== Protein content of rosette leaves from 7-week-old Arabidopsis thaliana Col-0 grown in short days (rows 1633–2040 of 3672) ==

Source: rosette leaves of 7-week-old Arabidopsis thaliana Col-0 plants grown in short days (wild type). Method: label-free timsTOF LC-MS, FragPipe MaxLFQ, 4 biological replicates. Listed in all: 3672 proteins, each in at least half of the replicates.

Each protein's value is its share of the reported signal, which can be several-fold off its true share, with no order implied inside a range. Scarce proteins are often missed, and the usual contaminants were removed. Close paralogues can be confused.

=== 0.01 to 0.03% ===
gene,name
4CL1,4-coumarate--CoA ligase 1
AARE,Acylamino-acid-releasing enzyme
ABC1K1,"Protein ACTIVITY OF BC1 COMPLEX KINASE 1, chloroplastic"
ABCI6,"ABC transporter I family member 6, chloroplastic"
ABCI7,"Protein ABCI7, chloroplastic"
ACA1,Calcium-transporting ATPase 1
ACA10,"Calcium-transporting ATPase 10, plasma membrane-type"
ACLA-3,ATP-citrate synthase alpha chain protein 3
AIG2A,Protein AIG2 A
AKHSDH2,"Bifunctional aspartokinase/homoserine dehydrogenase 2, chloroplastic"
APR2,"5'-adenylylsulfate reductase 2, chloroplastic"
APX6,Putative L-ascorbate peroxidase 6
ASNAP2,Alpha-soluble NSF attachment protein 2
At1g07080,At1g07080/F10K1_15
At1g15790,F7H2.13 protein
At1g16350,Inosine-5'-monophosphate dehydrogenase 2
At1g22280,Probable protein phosphatase 2C 9
At1g22850,(thale cress) hypothetical protein
At1g29660,GDSL esterase/lipase At1g29660
At1g29700,(thale cress) hypothetical protein
At1g30910,MOSC domain-containing protein
At1g33270,Patatin
At1g35420,Carboxymethylenebutenolidase homolog
At1g55450,S-adenosyl-L-methionine-dependent methyltransferases superfamily protein
At1g62640,"Beta-ketoacyl-[acyl-carrier-protein] synthase III, chloroplastic"
At1g64710,Alcohol dehydrogenase-like 4
At1g65270,ER membrane protein complex subunit 10
At1g66070,Eukaryotic translation initiation factor 3 subunit J
At1g66100,Probable thionin-2.4
At1g68300,(thale cress) hypothetical protein
At1g71480,Nuclear transport factor 2 (NTF2) family protein
At1g73230,Nascent polypeptide-associated complex subunit beta
At1g75220,Sugar transporter ERD6-like 6
At2g02050,NADH dehydrogenase [ubiquinone] 1 beta subcomplex subunit 7
At2g20360,"NADH dehydrogenase [ubiquinone] 1 alpha subcomplex subunit 9, mitochondrial"
At2g20920,(thale cress) hypothetical protein
At2g21250,NAD(P)-linked oxidoreductase superfamily protein
At2g26210,Uncharacterized protein At2g26210
At2g28720,Histone H2B.3
At2g29340,Tropinone reductase homolog At2g29340
At2g30695,peptidylprolyl isomerase
At2g37240,"Thioredoxin-like protein AAED1, chloroplastic"
At2g38870,Protease inhibitor
At2g40290,Eukaryotic translation initiation factor 2 subunit alpha homolog
At2g44050,"6,7-dimethyl-8-ribityllumazine synthase, chloroplastic"
At3g01660,At3g01660
At3g04830,ER membrane protein complex subunit 2
At3g07670,Rubisco methyltransferase family protein
At3g10130,"Heme-binding-like protein At3g10130, chloroplastic"
At3g12050,Uncharacterized protein At3g12050
At3g12345,(thale cress) hypothetical protein
At3g17940,Aldose 1-epimerase
At3g20680,(thale cress) hypothetical protein
At3g51000,soluble epoxide hydrolase
At3g51140,DnaJ (DUF3353)
At3g52390,At3g52390
At3g59980,(thale cress) hypothetical protein
At3g60810,(thale cress) hypothetical protein
At4g01883,Coenzyme Q-binding protein COQ10 START domain-containing protein
At4g08280,Glutaredoxin-like protein
At4g10320,"Isoleucine--tRNA ligase, cytoplasmic"
At4g32940,Vacuolar-processing enzyme gamma-isozyme
At4g33760,"Aspartate--tRNA ligase, chloroplastic/mitochondrial"
At4g34920,Phosphatidylinositol-specific phospholipase C X domain-containing protein
At4g36945,PI-PLC X domain-containing protein At5g67130
At4g38225,Glycerol kinase
At5g05010,Coatomer subunit delta
At5g07830,Heparanase-like protein 1
At5g08100,Isoaspartyl peptidase/L-asparaginase 1
At5g10730,NAD(P)-binding domain-containing protein
At5g11330,FAD-binding domain-containing protein
At5g16150,Plastidic glucose transporter 4
At5g17000,2-alkenal reductase [NAD(P)(+)]
At5g20950,Beta-D-glucan exohydrolase-like protein
At5g22620,Probable 2-carboxy-D-arabinitol-1-phosphatase
At5g24460,Uncharacterized protein
At5g27560,"DUF1995 domain protein, putative (DUF1995)"
At5g28830,Calcium-binding EF hand family protein
At5g38980,At5g38980
At5g42850,Thioredoxin-like protein Clot
At5g44720,(thale cress) hypothetical protein
At5g48960,"HAD-superfamily hydrolase, subfamily IG, 5'-nucleotidase"
At5g58490,NAD-dependent epimerase/dehydratase domain-containing protein
At5g64380,fructose-bisphosphatase
At5g65840,Thioredoxin superfamily protein
At5g66550,Maf-like protein
AtLETM2,leucine zipper-EF-hand-containing transmembrane protein 2
ATR1,NADPH--cytochrome P450 reductase 1
ATS3,Embryo-specific protein ATS3
BASS2,"Sodium/pyruvate cotransporter BASS2, chloroplastic"
BGAL9,Beta-galactosidase 9
BGLU18,Beta-D-glucopyranosyl abscisate beta-glucosidase
BLP1,"biotin/lipoyl attachment domain containing 2, BCCP-Like Protein 1"
BSK1,Serine/threonine-protein kinase BSK1
CAD4,Cinnamyl alcohol dehydrogenase 4
CAO,"Signal recognition particle 43 kDa protein, chloroplastic"
CAR7,Protein C2-DOMAIN ABA-RELATED 7
CARA,"Carbamoyl phosphate synthase small chain, chloroplastic"
CAT1,Catalase-1
CCT2,T-complex protein 1 subunit beta
CCT4,T-complex protein 1 subunit delta
CCT8,T-complex protein 1 subunit theta
CGS1,"Cystathionine gamma-synthase 1, chloroplastic"
CHLD,"Magnesium-chelatase subunit ChlD, chloroplastic"
CHUP1,"Protein CHUP1, chloroplastic"
CP29A,"29 kDa ribonucleoprotein, chloroplastic"
CPSF160,Cleavage and polyadenylation specificity factor subunit 1
CRL1,CCR(Cinnamoyl coA:NADP oxidoreductase)-like 1
CRR7,"Protein CHLORORESPIRATORY REDUCTION 7, chloroplastic"
CTPA1,"Carboxyl-terminal-processing peptidase 1, chloroplastic"
CTPA2,"Carboxyl-terminal-processing peptidase 2, chloroplastic"
CURT1D,"Protein CURVATURE THYLAKOID 1D, chloroplastic"
CYC1-1,"Cytochrome c1 1, heme protein, mitochondrial"
CYP71B7,Cytochrome P450 71B7
CYS3,Cysteine proteinase inhibitor 3
DAP1,M18 aspartyl aminopeptidase2
DAPB1,"4-hydroxy-tetrahydrodipicolinate reductase 1, chloroplastic"
DELTA-OAT,"Ornithine aminotransferase, mitochondrial"
DJ1D,Protein DJ-1 homolog D
DPE1,"4-alpha-glucanotransferase DPE1, chloroplastic/amyloplastic"
DPL1,Sphingosine-1-phosphate lyase
DRMH1,Dormancy-associated protein homolog 1
DRP2B,Dynamin-2B
DSK2B,Ubiquitin domain-containing protein DSK2b
ECA4,"Calcium-transporting ATPase 4, endoplasmic reticulum-type"
ECH2,"Enoyl-CoA hydratase 2, peroxisomal"
EIF(ISO)4E,Eukaryotic translation initiation factor isoform 4E
EIF(ISO)4G1,Eukaryotic translation initiation factor isoform 4G-1
EIF6-2,Eukaryotic translation initiation factor 6-2
ELP,extensin-like protein
EM6,Em-like protein GEA6
EMB1027,"Arginine--tRNA ligase, chloroplastic/mitochondrial"
EMB2369,"Leucine--tRNA ligase, chloroplastic/mitochondrial"
EMB2768,"Tyrosine--tRNA ligase, chloroplastic/mitochondrial"
EMB2799,EMBRYO DEFECTIVE 2799
EMB3004,"Bifunctional 3-dehydroquinate dehydratase/shikimate dehydrogenase, chloroplastic"
ENODL9,Early nodulin-like protein 9
EPSPS,5-enolpyruvylshikimate-3-phosphate synthase
ETFB,"Electron transfer flavoprotein subunit beta, mitochondrial"
EXLA1,Expansin-like A1
FAX1,"Protein FATTY ACID EXPORT 1, chloroplastic"
FHY1,"Flavin mononucleotide hydrolase 1, chloroplatic"
FIM5,Fimbrin-5
FIP1,GEM-like protein 1
FLK,Flowering locus K homology domain
FRO1,"NADH dehydrogenase [ubiquinone] iron-sulfur protein 4, mitochondrial"
GAL1,Galactokinase
GDI2,Guanosine nucleotide diphosphate dissociation inhibitor 2
GH3.15,Indole-3-acetic acid-amido synthetase GH3.15
GLDH,"L-galactono-1,4-lactone dehydrogenase, mitochondrial"
GLN1-3,Glutamine synthetase cytosolic isozyme 1-3
GLP10,Germin-like protein subfamily 2 member 4
GPX7,"Putative glutathione peroxidase 7, chloroplastic"
GSTU17,Glutathione S-transferase U17
GSTU27,Glutathione S-transferase U27
HAG2,Histone acetyltransferase type B catalytic subunit
HCAR,"7-hydroxymethyl chlorophyll a reductase, chloroplastic"
HCF101,"Fe-S cluster assembly factor HCF101, chloroplastic"
HEMA1,"Glutamyl-tRNA reductase 1, chloroplastic"
HIL1,HEAT INDUCIBLE LIPASE1
HIPP39,Heavy metal-associated isoprenylated plant protein 39
HISN1B,"ATP phosphoribosyltransferase 2, chloroplastic"
HOP2,Hsp70-Hsp90 organizing protein 2
IMB3,"EMBRYO DEFECTIVE 2734, (karyopherin enabling the transport of the cytoplasmic HYL1"
IPMS1,"2-isopropylmalate synthase 1, chloroplastic"
JAL5,Jacalin-related lectin 5
KAT5,"3-ketoacyl-CoA thiolase 5, peroxisomal"
KEA3,"K(+) efflux antiporter 3, chloroplastic"
LDL1,Lysine-specific histone demethylase 1 homolog 1
LIL3.2,"Light-harvesting complex-like protein 3 isotype 2, chloroplastic"
LSMT-L,"[Fructose-bisphosphate aldolase]-lysine N-methyltransferase, chloroplastic"
LTO1,Thiol-disulfide oxidoreductase LTO1
LTPG13,Non-specific lipid transfer protein GPI-anchored 13
LYM1,LysM domain-containing GPI-anchored protein 1
MDH2,"Malate dehydrogenase 2, cytoplasmic"
MES10,Methylesterase 10
MES3,Methylesterase 3
METK3,S-adenosylmethionine synthase 3
MFP2,Peroxisomal fatty acid beta-oxidation multifunctional protein MFP2
MIC60,"MICOS complex subunit MIC60, mitochondrial"
MIK2,MDIS1-interacting receptor like kinase 2
MIRO1,Mitochondrial Rho GTPase 1
MKK2,Mitogen-activated protein kinase kinase 2
MMT1,Methionine S-methyltransferase
MPC1,Mitochondrial pyruvate carrier 1
MTHFR2,Methylenetetrahydrofolate reductase (NADH) 2
NAP1;3,Nucleosome assembly protein 1;3
NPSN13,Novel plant SNARE 13
NUDT26,"Nudix hydrolase 26, chloroplastic"
OMT1,Flavone 3'-O-methyltransferase 1
OPR1,12-oxophytodienoate reductase 1
OVA7,"Serine--tRNA ligase, chloroplastic/mitochondrial"
OVA9,"Glutamine--tRNA ligase, cytoplasmic"
PAA2,Proteasome subunit alpha type-6-B
PAB8,Polyadenylate-binding protein 8
PAP10,"Probable plastid-lipid-associated protein 10, chloroplastic"
PAP11,"Probable plastid-lipid-associated protein 11, chloroplastic"
PAPP5,Serine/threonine-protein phosphatase 5
PAT,Bifunctional aspartate aminotransferase and glutamate/aspartate-prephenate aminotransferase
PBD2,Proteasome subunit beta type-2-B
PDCD5,Programmed Cell Death protein 5
PDF1.1,Defensin-like protein 13
PDH-E1 ALPHA,"Pyruvate dehydrogenase E1 component subunit alpha-3, chloroplastic"
PFD5,Prefoldin subunit 5
PGL3,"6-phosphogluconolactonase 3, chloroplastic"
PHOS34,Universal stress protein PHOS34
PHOT1,Phototropin-1
PKP1,"Plastidial pyruvate kinase 1, chloroplastic"
PKP3,"Plastidial pyruvate kinase 3, chloroplastic"
PLC2,Phosphoinositide phospholipase C 2
PME18,Pectinesterase/pectinesterase inhibitor 18
PPA5,Soluble inorganic pyrophosphatase 5
PPH1,Protein phosphatase 2C 57
PPI1,Proton pump-interactor 1
PRA1F3,PRA1 family protein F3
PRP19B,Pre-mRNA-processing factor 19 homolog 2
PSA2,"Protein PHOTOSYSTEM I ASSEMBLY 2, chloroplastic"
PSP,"Phosphoserine phosphatase, chloroplastic"
PU1,"Pullulanase 1, chloroplastic"
PUMP1,Mitochondrial uncoupling protein 1
PUR5,"Phosphoribosylformylglycinamidine cyclo-ligase, chloroplastic"
PURA1,Transcription factor Pur-alpha 1
PYR4,"Dihydroorotase, mitochondrial"
PYRE-F,Uridine 5'-monophosphate synthase
RABA1A,Ras-related protein RABA1a
RAF1.2,"Rubisco accumulation factor 1.2, chloroplastic"
RBP45B,Polyadenylate-binding protein RBP45B
RD19A,Cysteine protease RD19A
RGGC,RGG repeats nuclear RNA binding protein C
RGP5,Probable UDP-arabinopyranose mutase 5
RLP51,Receptor-like protein 51
RP1,"Pyruvate, phosphate dikinase regulatory protein 1, chloroplastic"
RPL13AD,Large ribosomal subunit protein uL13w
RPL14A,Large ribosomal subunit protein eL14z
RPL17,Large ribosomal subunit protein bL17c
RPL18AB,Large ribosomal subunit protein eL20y
RPL21A,Large ribosomal subunit protein eL21z/eL21y
RPL22C,Large ribosomal subunit protein eL22y
RPL37B,Large ribosomal subunit protein eL37y
RPL7D,Large ribosomal subunit protein uL30w
RPN2A,26S proteasome non-ATPase regulatory subunit 1 homolog A
RPN9A,26S proteasome non-ATPase regulatory subunit 13 homolog A
RPS10B,Small ribosomal subunit protein eS10y
RPS13,Small ribosomal subunit protein uS13c
RPS13A,Small ribosomal subunit protein uS15z
rps15,Small ribosomal subunit protein uS15c
RPS20,Small ribosomal subunit protein bS20c
RPS21B,Small ribosomal subunit protein eS21z
RPS23B,Small ribosomal subunit protein uS12y
RPS26B,Small ribosomal subunit protein eS26z
RPS2A,Small ribosomal subunit protein uS5z
RPS31,Small ribosomal subunit protein bTHXc
S-ACP-DES5,"Stearoyl-[acyl-carrier-protein] 9-desaturase 5, chloroplastic"
SAT3,"Serine acetyltransferase 3, mitochondrial"
SBT3.13,Subtilisin-like protease SBT3.13
SCP2,Sterol carrier protein 2
SCPL29,Serine carboxypeptidase-like 29
SCPL46,Serine carboxypeptidase-like 46
SDR,Tropinone reductase homolog At2g29360
SDR3a,Short-chain dehydrogenase reductase 3a
SELO,SELENOPROTEIN O
SGT1A,Protein SGT1 homolog A
SHM3,"Serine hydroxymethyltransferase 3, chloroplastic"
SKL1,"Probable inactive shikimate kinase like 1, chloroplastic"
SKP1B,SKP1-like protein 1B
SLP1,stomatin-like protein 1
SNAP33,SNAP25 homologous protein SNAP33
SOT12,Cytosolic sulfotransferase 12
SOT17,Cytosolic sulfotransferase 17
SS4,"Probable starch synthase 4, chloroplastic/amyloplastic"
SSL9,Protein STRICTOSIDINE SYNTHASE-LIKE 9
STR10,Rhodanese-like domain-containing protein 10
SVR3,"Putative elongation factor TypA-like SVR3, chloroplastic"
SYNC1,"Asparagine--tRNA ligase, cytoplasmic 1"
SYP132,Syntaxin-132
SYT5,Synaptotagmin-5
TFCA,Tubulin-folding cofactor A
TH1,"Thiamine biosynthetic bifunctional enzyme TH1, chloroplastic"
TIF4A-2,Eukaryotic initiation factor 4A-2
TIM22-2,Chloroplastic import inner membrane translocase subunit TIM22-2
TL20.3,"Thylakoid lumenal protein TL20.3, chloroplastic"
TOC33,"Translocase of chloroplast 33, chloroplastic"
TOC75-3,"Protein TOC75-3, chloroplastic"
TSBtype2,tryptophan synthase beta type 2
TSN1,Ribonuclease TUDOR 1
TTL,Uric acid degradation bifunctional protein TTL
TTM1,Inorganic pyrophosphatase TTM1
TUA4,"TORTIFOLIA 2, tubulin alpha-4 chain"
TWN2,"Valine--tRNA ligase, mitochondrial 1"
UEV1C,Ubiquitin-conjugating enzyme E2 variant 1C
UGD3,UDP-glucose 6-dehydrogenase 3
UGT71B7,UDP-glycosyltransferase 71B7
UROS,"Uroporphyrinogen-III synthase, chloroplastic"
UVR8,Ultraviolet-B receptor UVR8
YCF54,"Protein YCF54, chloroplastic"

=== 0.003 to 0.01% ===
symbol,name
ABCE2,ABC transporter E family member 2
ACCT2,Acetyl-CoA acetyltransferase 2
ACX3,"Acyl-coenzyme A oxidase 3, peroxisomal"
ADF2,Actin-depolymerizing factor 2
AGD6,Probable ADP-ribosylation factor GTPase-activating protein AGD6
AHA3,"ATPase 3, plasma membrane-type"
AIG2LD,AIG2-like protein D
ARASP,"Membrane metalloprotease ARASP, chloroplastic"
At1g10310,NADPH-dependent pterin aldehyde reductase
At1g10590,At1g10590/F20B24_1
At1g15060,Alpha/beta hydrolase family protein
At1g60000,AT1G60000 protein
At1g60420,Probable nucleoredoxin 1
At1g70570,Anthranilate phosphoribosyltransferase
At1g72640,At1g72640
At1g73110,"Ribulose bisphosphate carboxylase/oxygenase activase, chloroplastic"
At2g07732,"Ribulose bisphosphate carboxylase large chain, catalytic domain-containing protein"
At2g31240,Putative kinesin light chain
At2g34810,Berberine bridge enzyme-like 16
At2g36580,Pyruvate kinase
At3g01520,Universal stress protein A-like protein
At3g07300,Translation initiation factor eIF2B subunit beta
At3g12390,Nascent polypeptide-associated complex subunit alpha-like protein 1
At3g15020,"Malate dehydrogenase 2, mitochondrial"
At3g52920,Uncharacterized protein At3g52920
At3g53560,Uncharacterized protein
At4g27740,Protein yippee-like At4g27740
At4g28706,PfkB-like carbohydrate kinase family protein
At4g31340,Uncharacterized protein At4g31340
At4g39150,AT4g39150/T22F8_50
At5g05200,"Uncharacterized aarF domain-containing protein kinase At5g05200, chloroplastic"
At5g11680,Classical AGP protein
At5g13850,Nascent polypeptide-associated complex subunit alpha-like protein 3
At5g25754,Eukaryotic translation initiation factor 3 subunit L
At5g48370,HotDog ACOT-type domain-containing protein
At5g62140,Uncharacterized protein At5g62140
ATTI3,Defensin-like protein 194
BFA1,BIOGENESIS FACTOR REQUIRED FOR ATP SYNTHASE 1
BGAL10,Beta-galactosidase 10
BOLA2,Protein BOLA2
BRR2A,DExH-box ATP-dependent RNA helicase DExH12
C/VIF1,Cell wall / vacuolar inhibitor of fructosidase 1
CCB4,"Protein COFACTOR ASSEMBLY OF COMPLEX C SUBUNIT B CCB4, chloroplastic"
CERK1,Chitin elicitor receptor kinase 1
CPN60B3,"Chaperonin 60 subunit beta 3, chloroplastic"
CPSF100,Cleavage and polyadenylation specificity factor subunit 2
CYCLASE2,Cyclase-like protein 2
CYP79F1,Dihomomethionine N-hydroxylase
CYP83A1,Cytochrome P450 83A1
DCP5,Protein decapping 5
DIM,Delta(24)-sterol reductase
DJA6,"Chaperone protein dnaJ A6, chloroplastic"
DLD,"D-lactate dehydrogenase [cytochrome], mitochondrial"
ELF5A-3,Eukaryotic translation initiation factor 5A-3
EMB2731,ER membrane protein complex subunit 8/9 homolog
EXL4,Protein EXORDIUM-like 4
FAD-OXR,Berberine bridge enzyme-like 22
FKBP20-2,"Peptidyl-prolyl cis-trans isomerase FKBP20-2, chloroplastic"
FMT,Clustered mitochondria protein
FTRA1,"Ferredoxin-thioredoxin reductase subunit A1, chloroplastic"
FZL,"Probable transmembrane GTPase FZO-like, chloroplastic"
G6PD1,"Glucose-6-phosphate 1-dehydrogenase 1, chloroplastic"
GASA14,Gibberellin-regulated protein 14
GBPL3,GUANYLATE-BINDING PROTEIN-LIKE 3
GCD3,GlcCer-degrading enzyme (glucosylceramidase) 3
GGT1,Glutathione hydrolase 1
GID8,Protein GID8 homolog
GRXS17,Monothiol glutaredoxin-S17
GSH2,"Glutathione synthetase, chloroplastic"
GSTZ1,Glutathione S-transferase Z1
HAT,Zinc finger BED domain-containing protein DAYSLEEPER
HEME1,"Uroporphyrinogen decarboxylase 1, chloroplastic"
HMGCL,"Hydroxymethylglutaryl-CoA lyase, mitochondrial"
HOL3,Probable thiol methyltransferase 2
HOZ,"Non-canonical heme oxygenase HOZ, chloroplastic"
IBI1,"Aspartate--tRNA ligase 2, cytoplasmic"
ILL2,IAA-amino acid hydrolase ILR1-like 2
IMDH2,"3-isopropylmalate dehydrogenase 2, chloroplastic"
JMJ13,Lysine-specific demethylase JMJ13
LIP2,"Octanoyltransferase LIP2, mitochondrial"
LSM2,Sm-like protein LSM2
LTD,Protein LHCP TRANSLOCATION DEFECT
PCNA2,Proliferating cell nuclear antigen 2
PCS1,Glutathione gamma-glutamylcysteinyltransferase 1
PDIL1-3,Protein disulfide isomerase-like 1-3
PECT1,Ethanolamine-phosphate cytidylyltransferase
PFK7,ATP-dependent 6-phosphofructokinase 7
PLAT2,PLAT domain-containing protein 2
PSA3,"Photosystem I assembly factor PSA3, chloroplastic"
PSAT2,"Phosphoserine aminotransferase 2, chloroplastic"
PSL5,"Probable glucan 1,3-alpha-glucosidase"
PUX10,Plant UBX domain-containing protein 10
PYD2,Dihydropyrimidinase
RBP45C,Polyadenylate-binding protein RBP45C
RD29A,Low-temperature-induced 78 kDa protein
REM1.4,Remorin 1.4
rpl20,Large ribosomal subunit protein bL20c
RPL28A,Large ribosomal subunit protein eL28z
RPS10C,Small ribosomal subunit protein eS10x
rps12-A,Small ribosomal subunit protein uS12cz/uS12cy
RPS3A,Small ribosomal subunit protein uS3z
SG1,"protein SLOW GREEN 1, chloroplastic"
SKS6,"SKU5-similar 6, SKU5 SIMILAR 6"
SQD1,"UDP-sulfoquinovose synthase, chloroplastic"
STR2,Thiosulfate/3-mercaptopyruvate sulfurtransferase 2
TIF3A1,Eukaryotic translation initiation factor 3 subunit A
TMN9,Transmembrane 9 superfamily member 9
TOM2AH2,Tetraspanin-18
UGT75B1,UDP-glycosyltransferase 75B1
VHA-E3,V-type proton ATPase subunit E3
VHA-G2,V-type proton ATPase subunit G2
WEB1,Protein WEAK CHLOROPLAST MOVEMENT UNDER BLUE LIGHT 1
YKT61,VAMP-like protein YKT61